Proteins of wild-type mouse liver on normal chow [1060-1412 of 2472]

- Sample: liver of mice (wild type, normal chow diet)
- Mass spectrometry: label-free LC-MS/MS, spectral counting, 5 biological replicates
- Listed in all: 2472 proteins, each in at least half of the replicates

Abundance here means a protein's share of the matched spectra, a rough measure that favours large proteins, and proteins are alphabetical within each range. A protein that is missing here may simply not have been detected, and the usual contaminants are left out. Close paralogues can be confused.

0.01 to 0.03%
Aacs; Abcb4; Abcb7; Abcc3; Abhd3; Abhd6; Acnat1; Acot2.
Acot4; Acot8; Acsm3; Acss3; Acta1; Acy3; Adi1; Afmid.
Ahcyl1; Ahsg; Aimp1; Anxa1; Ap1g1; Ap2a1; Ap3b1; Apex1.
Apoa4; Apoa5; Apool; Aprt; Arfgap2; Arhgap1; Arpc1a; Arpc3.
Aspg; Atg3; Atg7; Atl2; Atp1b1; Atp5f1e; Atp6v1e1; Auh.
Bag6; Bcap31; Bcl2l13; Blvra; Bsg; Btf3; Bzw1; C5.
Cacybp; Capn1; Capns1; Capza1; Capza2; Casp6; Cbr4; Cdc37.
Cdc42bpb; Cfb; Cgn; Chd4; Clic4; Clint1; Clptm1; Clu.
Cmah; Cmas; Col6a1; Cope; Cops5; Cops6; Coq5; Coq6.
Cp; Cpq; Creg1; Crk; Cryl1; Ctnnb1; Ctnnd1; Cul2.
Cutc; Cyfip1; Cyp3a25; Cyp4a10; Cyp4a14; Cyp51a1; Dap3; Dazap1.
Dcaf11; Dctn1; Ddx17; Ddx3x; Ddx5; Ddx6; Dlg1; Dnaja2.
Dnaja3; Dnajb11; Dpp7; Dpy19l1; Dtd2; Dusp3; Dync1i2; Dync1li1.
Dynll2; Efhd2; Ehd1; Eif2a; Eif2b1; Eif2s3x; Eif3f; Eif3g.
Eif3j1; Eif4b; Eif4g2; Elavl1; Eloc; Emc3; Epb41l5; Eps8l2.
Erlin2; Esyt1; F2; Fabp4; Fabp5; Fads1; Fahd1; FAM120A.
Fam162a; Fcgr2; Fcsk; Fdft1; Fdx1; Flad1; Flot1; Fus.
G6pc; Gars1; Gas2; Gchfr; Gda; Ggcx; Gimap4; Gmps.
Gnai3; Grb7; Gsn; Gspt1; Gss; Gstm5; H2-D1; H2-Q10.
H2ax; H3c1/H3c2/H3-5; Hars; Hdgf; Hdhd2; Higd1a; Hnrnpd; Hnrnph2.
Hrg; Hsd17b7; Huwe1; Iba57; Ifi35; Ilvbl; Impa1; Impdh2.
Inhca; Irgm1; Isg15; Itih4; Kpna4; L2hgdh; Lima1; Lpgat1.
Lrrc47; Lyplal1; Man1a1; Man2b1; Map2k1; Marchf5; Matr3; Mcee.
Mettl26; Mfn2; Mocs1; Mri1; Mrpl12; Mrps7; Msn; Mtarc2.
Mtnd5; Myg1; Myo18a; Naa15; Nags; Nans; Nat8f2; Nceh1.
Nckap1; Ndufa12; Ndufa4; Ndufb4; Ndufb5; Ndufs4; Ndufs7; Ndufs8.
Ndufv1; Nhlrc2; Nif3l1; Nono; Npepl1; Nudc; Nudt19; Osbpl1a.
Oxsm; Oxsr1; Pacsin2; Pafah1b1; Pcbp1; Pcyt1a; Pdcd6; Pds5a.
Pex14; Pex16; Pex3; Pex5; Pfkfb1; Phyhd1; Pir; Plaa.
Plbd1; Plec; Plin3; Plxnb2; Pmm2; Pmpcb; Ppm1b; Ppm1f.
Ppp1ca/Ppp1cb/Ppp1cc; Ppp2r2a; Ppp5c; Prelp; Prkar1a; Prkar2a; Prkcsh; Prodh2.
Prps2; Prxl2a; Psmb7; Psmb8; Psmd5; Psmd8; Psme4; Ptbp3.
Ptgs1; Ptpn11; Ptprd; Pygb; Ester hydrolase C11orf54 homolog (Q91V76); Rab9a; Rabggta; Rbbp9.
Rdh11; Rdh14; Reep6; Rmdn1; Rmdn2; Rnf213; Rpl12; Rpl13.
Rpl26; Rpl35; Rpl35a; Rpl38; Rps11; Rps14; Rps15; Rps21.
Rtn3; Ruvbl1; Samm50; Sar1a; Sbds; Scpep1; Sdf2; Sec63.
Sf3a1; Sf3b3; Sgta; Sigmar1; Sirt2; Sirt3; Sirt5; Slc10a1.
Slc16a1; Slc25a25; Slc33a1; Slc35d1; Slc38a3; Slc39a7; Slco2b1; Snap23.
Snap47; Snrpd1; Sntb1; Snx4; Snx5; Snx6; Spr; Srpra.
Srsf1; Ssbp1; Steap4; Sult1b1; Taco1; Tapt1; Tat; Tbcel.
Tbrg4; Tln2; Tmed4; Tmed9; Tmem135; Tmem214; Tmem30a; Tmx1.
Tmx2; Tomm22; Tpd52l2; Tpm4; Tra2b; Tubb2a; Uba52/Rps27a; Ubap2l.
Ube2n; Ube4a; Ubqln1; Umps; Uqcr10; Uqcrq; Urad; Urod.
Usp15; Usp24; Usp47; Vps25; Vps26a; Wars1; Xpo1; Yars1.
Ywhaq.